**TY1B-MR1, Transposon Ty1-MR1 Gag-Pol polyprotein, Saccharomyces cerevisiae**

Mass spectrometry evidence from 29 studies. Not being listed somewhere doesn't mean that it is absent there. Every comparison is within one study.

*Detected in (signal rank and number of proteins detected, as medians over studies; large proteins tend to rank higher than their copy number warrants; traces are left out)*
• cultured cells	no. 1100 of 3300 (20 studies, middle half 790 to 1500)

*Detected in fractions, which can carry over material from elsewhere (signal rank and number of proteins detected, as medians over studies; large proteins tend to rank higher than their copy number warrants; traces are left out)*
• cultured cells, nucleus	no. 200 of 3400 (1 study)
• cultured cells, insoluble fraction	no. 420 of 2800 (1 study)
• cultured cells, chromatin	no. 720 of 4000 (1 study)

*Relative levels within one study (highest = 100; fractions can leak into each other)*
• fractions of cultured cells: 100 kDa filter retentate 100

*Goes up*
• wild-type Saccharomyces cerevisiae cells grown in SCD medium; rpn4 deletion vs wild type, both untreated: 1.5× (n=4)
• Saccharomyces cerevisiae cells; 37 °C for 60 min vs 25 °C, wild type: 1.6× (n=3)
• exponentially growing Saccharomyces cerevisiae W303 cells in YEPD medium at 25 °C; ubc4 deletion vs wild type: 1.9× (n=3)
• Saccharomyces cerevisiae BY4741 cells grown in YPD; 41°C for 4 h vs 25°C, in wild-type: 2.8× (n=3)
• Saccharomyces cerevisiae BY4741 cells grown in YPD; tif51A-3 eIF5A mutant vs wild-type, both at 25°C: 3.2× (n=3)
• whole-cell lysates of W303 yeast expressing V5-Pdr3; PSD1 overexpression import stress vs no stress: 1.7× (n=3)

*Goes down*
• wild-type Saccharomyces cerevisiae cells grown in SCD medium; tunicamycin (4 h) vs untreated: 2.4× (n=4)
• wild-type Saccharomyces cerevisiae cells grown in SCD medium; tunicamycin (4 h) vs untreated, in rpn4 deletion cells: 2× (n=4)
• Saccharomyces cerevisiae cells grown in synthetic complete glucose medium; ups1Δ vs wild type: 1.8× (n=4)
• chromatin fraction of alpha-factor G1-arrested Saccharomyces cerevisiae cells; Zeocin vs untreated, in wild-type cells: 1.5× (n=3)
• Saccharomyces cerevisiae cells; 42 °C for 60 min vs 25 °C, Hsf1-depleted Msn2/4-deleted cells: 1.6× (n=3)
• Saccharomyces cerevisiae cells; Hsf1 depletion with Msn2/Msn4 deletion vs wild type, at 37 °C for 60 min: 1.9× (n=3)
• whole-cell homogenate of Saccharomyces cerevisiae (strain SSY122) cells grown in SCD medium; 2 ug/ml tunicamycin (3 h) vs untreated: 2× (n=3)

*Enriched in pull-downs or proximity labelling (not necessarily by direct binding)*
• anti-HA pull-downs from Saccharomyces cerevisiae cell lysates; HA-PUB1 WT pull-down vs background control pull-down: quantified only in PUB1 WT (n=5)
• anti-HA pull-downs from Saccharomyces cerevisiae cell lysates; HA-PUB1 mutant N pull-down vs background control pull-down: quantified only in PUB1 mutant N (n=5)
• cobalt-affinity pull-downs from UV-irradiated Saccharomyces cerevisiae W303 cells; His-Hsc82 pull-down vs untagged strain pull-down: 3× (n=3)
• cobalt-affinity pull-downs from UV-irradiated Saccharomyces cerevisiae W303 cells; His-Hsp90-Bpa pull-down vs untagged strain pull-down: 5.2× (n=3)
• anti-GFP pull-downs from phosphate-starved Saccharomyces cerevisiae cells; GFP-Atg11 pull-down vs GFP alone: 31× (n=4)

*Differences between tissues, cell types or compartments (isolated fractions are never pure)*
• high-speed sedimentation fractions of cross-linked lysate of Saccharomyces cerevisiae cells expressing Myc-tagged Tpk3; pellet vs supernatant fraction, unstressed: 2.6× higher (n=3)

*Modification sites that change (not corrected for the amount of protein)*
• S409 phosphorylation (Q04214): Saccharomyces cerevisiae cells grown in SD medium; 8 days of starvation vs exponential growth, both untreated: 2.2× lower (n=3)